Maslinic acid

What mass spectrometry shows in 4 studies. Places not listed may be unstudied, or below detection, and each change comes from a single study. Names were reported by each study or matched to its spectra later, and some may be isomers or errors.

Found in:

- feces (Homo sapiens) [2 studies]
- feces (microbial community with Homo sapiens) [1 study]

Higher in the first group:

- infested gallery phloem vs adjacent uninfested phloem [phloem of white ash (Fraxinus americana) trees infested by emerald ash borer, sampled in a natural forest]: 19× (n=4)

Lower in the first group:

- Crohn's disease vs non-IBD controls [human stool samples]: 2.2× (n=56)
- exclusive enteral nutrition diet vs omnivore diet [stool of healthy adult volunteers]: 8.9× (n=10)